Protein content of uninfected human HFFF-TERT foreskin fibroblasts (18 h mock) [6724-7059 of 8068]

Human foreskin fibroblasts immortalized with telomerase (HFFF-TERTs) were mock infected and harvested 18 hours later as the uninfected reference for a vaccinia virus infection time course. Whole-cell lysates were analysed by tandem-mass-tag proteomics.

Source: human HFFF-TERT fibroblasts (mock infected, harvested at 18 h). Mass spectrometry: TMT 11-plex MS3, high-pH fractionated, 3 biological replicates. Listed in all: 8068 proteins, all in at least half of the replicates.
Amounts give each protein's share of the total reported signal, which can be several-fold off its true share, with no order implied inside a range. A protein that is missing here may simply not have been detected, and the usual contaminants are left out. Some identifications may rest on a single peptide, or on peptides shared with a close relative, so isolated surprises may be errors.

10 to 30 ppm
ACAD8 [Q9UKU7]; ACVR1B [P36896]; ADAMTS4 [O75173]; ANKS3 [Q6ZW76]; AP1S1 [P61966]; APOBEC3C [Q9NRW3]; ARL8A [Q96BM9]; ARRDC1 [Q8N5I2]; AS3MT [Q9HBK9]; ATP11A [P98196]; B4GALT1 [P15291]; B4GAT1 [O43505]; BAZ2B [Q9UIF8]; BBS1 [Q8NFJ9]; BCKDK [O14874]; BCL9 [O00512]; BCOR [Q6W2J9]; BET1 [O15155]; BOD1 [Q96IK1]; BRPF3 [Q9ULD4]; CACFD1 [Q9UGQ2].
CBX4 [O00257]; CCBE1 [Q6UXH8]; CCDC32 [Q9BV29]; CCDC61 [Q9Y6R9]; CDKL5 [O76039]; CDYL2 [Q8N8U2]; CENPI [Q92674]; CEP78 [Q5JTW2]; CIAO3 [Q9H6Q4]; CITED2 [Q99967]; CLN5 [O75503]; CNKSR3 [Q6P9H4]; COX19 [Q49B96]; CTDSP1 [Q9GZU7]; DCAF5 [Q96JK2]; DDX60 [Q8IY21]; DENND1B [Q6P3S1]; DGKE [P52429]; DPH7 [Q9BTV6]; DYNC2I2 [Q96EX3]; EIF1AY [O14602].
ELL2 [O00472]; ELOVL5 [Q9NYP7]; EPHB3 [P54753]; EVA1B [Q9NVM1]; FABP4 [P15090]; FAM193A [P78312]; FAM76B [Q5HYJ3]; FARS2 [O95363]; FAT3 [Q8TDW7]; FBXO42 [Q6P3S6]; FBXO7 [Q9Y3I1]; FPGS [Q05932]; FSTL3 [O95633]; GAS7 [O60861]; GCAT [O75600]; GDPGP1 [Q6ZNW5]; GET1 [O00258]; GNB5 [O14775]; GPRC5A [Q8NFJ5]; GSTT1 [P30711]; GSTZ1 [O43708].
HOXC11 [O43248]; HSD17B6 [O14756]; HSF1 [Q00613]; IFFO1 [Q0D2I5]; IFT25 [Q9Y547]; INIP [Q9NRY2]; INTS15 [Q96N11]; ITGB1BP1 [O14713]; ITPKC [Q96DU7]; JADE3 [Q92613]; KDM5D [Q9BY66]; KIF16B [Q96L93]; KLF4 [O43474]; LAPTM4A [Q15012]; LATS2 [Q9NRM7]; LIN37 [Q96GY3]; LYRM2 [Q9NU23]; MAP1LC3A [Q9H492]; MAPK12 [P53778]; MARK4 [Q96L34]; MAX [P61244].
MDFIC [Q9P1T7]; MIGA1 [Q8NAN2]; MITF [O75030]; MLPH [Q9BV36]; MLXIP [Q9HAP2]; MOB2 [Q70IA6]; MT-ATP6 [P00846]; MT-ND1 [P03886]; MTURN [Q8N3F0]; MZT1 [Q08AG7]; NAT1 [P18440]; NDUFAF8 [A1L188]; NFATC1 [O95644]; NHSL2 [Q5HYW2]; NRM [Q8IXM6]; NUDT16 [Q96DE0]; NUDT2 [P50583]; NXT1 [Q9UKK6]; PACS2 [Q86VP3]; PDCD1LG2 [Q9BQ51]; PDCD7 [Q8N8D1].
PDE4B [Q07343]; PIGN [O95427]; PIMREG [Q9BSJ6]; PLEKHM1 [Q9Y4G2]; PNMA1 [Q8ND90]; POLG [P54098]; POLR3K [Q9Y2Y1]; POM121C [A8CG34]; PPP1R14B [Q96C90]; PRKD3 [O94806]; PRPF40B [Q6NWY9]; PSRC1 [Q6PGN9]; PTP4A2 [Q12974]; PUS10 [Q3MIT2]; QPCTL [Q9NXS2]; R3HDM2 [Q9Y2K5]; RAB28 [P51157]; RAD1 [O60671]; RCAN1 [P53805]; RDH10 [Q8IZV5]; REXO1 [Q8N1G1].
RIC8B [Q9NVN3]; RILPL2 [Q969X0]; RNF41 [Q9H4P4]; RPAIN [Q86UA6]; RPAP2 [Q8IXW5]; RRN3 [Q9NYV6]; RTN2 [O75298]; SELENOK [Q9Y6D0]; SEMA3B [Q13214]; SENP1 [Q9P0U3]; SETD9 [Q8NE22]; SFT2D3 [Q587I9]; SH2B1 [Q9NRF2]; SIAH1 [Q8IUQ4]; SLC25A40 [Q8TBP6]; SLC39A13 [Q96H72]; SLC9A6 [Q92581]; SLC9A7 [Q96T83]; SMYD4 [Q8IYR2]; SNX25 [Q9H3E2]; SPPL2B [Q8TCT7].
STARD5 [Q9NSY2]; STXBP2 [Q15833]; SUPT7L [O94864]; SURF1 [Q15526]; SYPL2 [Q5VXT5]; TCEA2 [Q15560]; TFAP4 [Q01664]; TIMM10B [Q9Y5J6]; TMEM248 [Q9NWD8]; TMEM63B [Q5T3F8]; TNFAIP8L3 [Q5GJ75]; TNIP2 [Q8NFZ5]; TRIAP1 [O43715]; TRMT61B [Q9BVS5]; TRPT1 [Q86TN4]; TTC19 [Q6DKK2]; TTC39B [Q5VTQ0]; TTC8 [Q8TAM2]; TXNRD3 [Q86VQ6]; TYW3 [Q6IPR3]; UBAP1 [Q9NZ09].
UBOX5 [O94941]; UBXN2B [Q14CS0]; UCK1 [Q9HA47]; USP1 [O94782]; VKORC1 [Q9BQB6]; VMA12 [Q8N511]; WDR25 [Q64LD2]; WEE1 [P30291]; XIRP1 [Q702N8]; ZBTB17 [Q13105]; ZMIZ2 [Q8NF64]; ZNF106 [Q9H2Y7]; ZNF740 [Q8NDX6].

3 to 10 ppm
ACAD10 [Q6JQN1]; ADCY6 [O43306]; ALG13 [Q9NP73]; ALKBH4 [Q9NXW9]; ARHGAP11A [Q6P4F7]; ARHGAP39 [Q9C0H5]; ARSA [P15289]; ARSJ [Q5FYB0]; ATG4A [Q8WYN0]; ATXN7L3 [Q14CW9]; AVL9 [Q8NBF6]; BCL2L1 [Q07817]; BLTP1 [Q2LD37]; BTN3A1 [O00481]; CABLES1 [Q8TDN4]; CARD9 [Q9H257]; CBFA2T2 [O43439]; CENPK [Q9BS16]; CENPT [Q96BT3]; CERS5 [Q8N5B7]; CLCN3 [P51790]; CLN8 [Q9UBY8]; CMC2 [Q9NRP2].
CORO2B [Q9UQ03]; DAD1 [P61803]; DAPK2 [Q9UIK4]; DAZAP2 [Q15038]; DDX60L [Q5H9U9]; DEF6 [Q9H4E7]; DERL2 [Q9GZP9]; DPAGT1 [Q9H3H5]; DUS1L [Q6P1R4]; E2F3 [O00716]; EIF2AK1 [Q9BQI3]; EXTL2 [Q9UBQ6]; F8A1 [P23610]; FAM210A [Q96ND0]; FAM8A1 [Q9UBU6]; FBXO4 [Q9UKT5]; FBXO5 [Q9UKT4]; FITM2 [Q8N6M3]; FYB1 [O15117]; GDE1 [Q9NZC3]; GDF15 [Q99988]; GDPD1 [Q8N9F7]; GEMIN8 [Q9NWZ8].
GMEB2 [Q9UKD1]; GMNN [O75496]; GPR161 [Q8N6U8]; GZF1 [Q9H116]; HECW1 [Q76N89]; HEXIM2 [Q96MH2]; HIC1 [Q14526]; HOXC10 [Q9NYD6]; HTRA3 [P83110]; IFT52 [Q9Y366]; IGSF8 [Q969P0]; INHBA [P08476]; IRAK2 [O43187]; ISCA2 [Q86U28]; JAGN1 [Q8N5M9]; KANSL3 [Q9P2N6]; KAT14 [Q9H8E8]; KAT6A [Q92794]; KCTD17 [Q8N5Z5]; KCTD20 [Q7Z5Y7]; KIZ [Q2M2Z5]; KLF12 [Q9Y4X4]; KMT2B [Q9UMN6].
LETMD1 [Q6P1Q0]; LIMD2 [Q9BT23]; LIMK1 [P53667]; LTO1 [Q8WV07]; LYSMD1 [Q96S90]; MAML1 [Q92585]; MBTPS1 [Q14703]; MCAT [Q8IVS2]; MED11 [Q9P086]; MELTF [P08582]; METTL9 [Q9H1A3]; MFSD6 [Q6ZSS7]; MTHFR [P42898]; MYO19 [Q96H55]; NAA80 [Q93015]; NACC2 [Q96BF6]; NAP1L5 [Q96NT1]; NEK3 [P51956]; NRG1 [Q02297]; NSUN4 [Q96CB9]; NUDT16L1 [Q9BRJ7]; OFD1 [O75665]; OGFOD3 [Q6PK18].
OGFRL1 [Q5TC84]; PAFAH2 [Q99487]; PFKFB2 [O60825]; PHYKPL [Q8IUZ5]; POGK [Q9P215]; POMT1 [Q9Y6A1]; PPM1H [Q9ULR3]; PPT2 [Q9UMR5]; PRMT7 [Q9NVM4]; PSEN1 [P49768]; PTER [Q96BW5]; PYROXD1 [Q8WU10]; RAC2 [P15153]; RALGAPA2 [Q2PPJ7]; RBBP8 [Q99708]; RBX1 [P62877]; RELL1 [Q8IUW5]; RIN2 [Q8WYP3]; RNF150 [Q9ULK6]; RRAD [P55042]; RXRA [P19793]; SAC3D1 [A6NKF1]; SCYL3 [Q8IZE3].
SDHAF2 [Q9NX18]; SENP7 [Q9BQF6]; SGMS1 [Q86VZ5]; SGSM3 [Q96HU1]; SIDT2 [Q8NBJ9]; SIX2 [Q9NPC8]; SLBP [Q14493]; SLC25A16 [P16260]; SMIM20 [Q8N5G0]; SNX11 [Q9Y5W9]; SSBP2 [P81877]; SSX2IP [Q9Y2D8]; ST3GAL4 [Q11206]; SYVN1 [Q86TM6]; TAPBPL [Q9BX59]; TEAD1 [P28347]; TENT4A [Q5XG87]; TFR2 [Q9UP52]; TM2D3 [Q9BRN9]; TMCO4 [Q5TGY1]; TMEM50A [O95807]; TNFRSF1A [P19438]; TRIM11 [Q96F44].
TTC14 [Q96N46]; TTC7B [Q86TV6]; TXNDC15 [Q96J42]; TYW1 [Q9NV66]; UBE2R2 [Q712K3]; UTP23 [Q9BRU9]; VRK3 [Q8IV63]; WDR89 [Q96FK6]; YAE1 [Q9NRH1]; ZBTB2 [Q8N680]; ZBTB20 [Q9HC78]; ZBTB4 [Q9P1Z0]; ZCCHC4 [Q9H5U6]; ZNF316 [A6NFI3]; ZNF428 [Q96B54]; ZNF654 [Q8IZM8]; ZNF655 [Q8N720].